Mus musculus Khdc3 KH domain-containing protein 3

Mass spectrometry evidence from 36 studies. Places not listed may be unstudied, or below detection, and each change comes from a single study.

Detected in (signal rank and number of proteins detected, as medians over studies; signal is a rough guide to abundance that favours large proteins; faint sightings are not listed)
• full-grown oocytes: rank 4 of 3200 (2 studies, 4 to 5)
• oocytes and preimplantation embryos: rank 5 of 2600 (1 study)
• mini-oocytes: rank 10 of 6000 (1 study)
• germinal vesicle oocytes: rank 9 of 3800 (2 studies, 7 to 11)
• 1-cell embryo: rank 9 of 2000 (2 studies, 5 to 13)
• 4-cell embryo: rank 9 of 1700 (4 studies, 7 to 32)
• late 1-cell embryo: rank 16 of 5200 (2 studies, 8 to 24)
• 2-cell embryo: rank 10 of 1800 (2 studies)
• late 2-cell embryo: rank 18 of 5200 (2 studies, 7 to 28)
• 8-cell embryo: rank 11 of 1900 (4 studies, 7 to 31)
• MII oocytes: rank 18 of 3800 (4 studies, 6 to 31)
• oocytes: rank 14 of 2000 (8 studies, middle half 9 to 28)
• metaphase II oocytes: rank 14 of 1600 (1 study)
• morula: rank 20 of 2400 (4 studies, 6 to 35)
• blastocyst: rank 80 of 4200 (5 studies, 17 to 1700)
• ovary: rank 1900 of 6900 (2 studies, 1100 to 2600)
• embryonic stem cells: rank 2700 of 5900 (12 studies, middle half 2600 to 3100)

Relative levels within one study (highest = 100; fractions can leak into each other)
• 4-cell embryo 100, late 2-cell embryo 98, late 1-cell embryo 89, morula 89, down to blastocyst 27

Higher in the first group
• mouse E14Tg2a embryonic stem cells | 2iL to serum/LIF for 1 day vs 2iL | 1.7-fold (n=3)
• mouse E14Tg2a embryonic stem cells | 2iL to serum/LIF for 7 days vs 2iL | 1.8-fold (n=3)
• mouse CCE embryonic stem cells | Lsd1 knockout vs wild type | 1.4-fold (n=4)
• oocytes isolated from mouse ovaries | postnatal day 5 vs day 2 | 37-fold (n=6)
• oocytes isolated from mouse ovaries | postnatal day 10 vs day 5 | 1.8-fold (n=6)
• oocytes isolated from mouse ovaries | postnatal day 15 vs day 10 | 1.6-fold (n=6)

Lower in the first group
• blastocysts from C57BL/6J female x PWK/PhJ male mice, cultured in vitro from 8-cell embryos vs full-grown oocytes of C57BL/6J female mice | blastocyst vs full-grown oocyte | 17-fold (n=2)
• mouse embryonic stem cells (E14TG2a) differentiated towards epiblast-like cells | 48 h of epiblast-like cell induction vs untreated | quantified only in 0 min (n=4)
• mouse embryonic stem cells (E14TG2a) differentiated towards epiblast-like cells | 72 h of epiblast-like cell induction vs untreated | quantified only in 0 min (n=4)
• mouse E14Tg2a embryonic stem cells | epiblast-like stem cells (72 h) vs 2iL ground state | 2.3-fold (n=3)
• mouse E14Tg2a embryonic stem cells | 2iL to serum/LIF for 3 days vs 2iL | 1.9-fold (n=3)
• mouse E14Tg2a embryonic stem cells | CHIR99021 only (PD0325901 withdrawn) for 3 days vs 2iL | 2-fold (n=3)
• 46C mouse embryonic stem cells | 2i + LIF medium vs serum + LIF medium | 3-fold (n=2)
• mouse CCE embryonic stem cells | catalytic-mutant LSD1 (A540E/K662A) rescue vs Lsd1 knockout | 1.5-fold (n=4)
• mouse embryonic stem cell-derived gastruloids | 48 h vs 0 h | quantified only in 0 h (n=3)
• mouse embryonic stem cell-derived gastruloids | 72 h vs 0 h | quantified only in 0 h (n=3)
• mouse embryonic stem cell-derived gastruloids | 96 h vs 0 h | quantified only in 0 h (n=3)
• mouse embryonic stem cell-derived gastruloids | 120 h vs 0 h | quantified only in 0 h (n=3)
• oocyte-like cells (mini-oocytes) induced in culture from mouse embryonic stem cells vs fully grown oocytes collected from ovaries of mice | 4F mini-oocytes (day 21) vs in vivo fully grown oocytes | 3.3-fold (n=3)
• oocyte-like cells (mini-oocytes) induced in culture from mouse embryonic stem cells vs fully grown oocytes collected from ovaries of mice | 8F mini-oocytes (day 21) vs in vivo fully grown oocytes | 2.3-fold (n=3)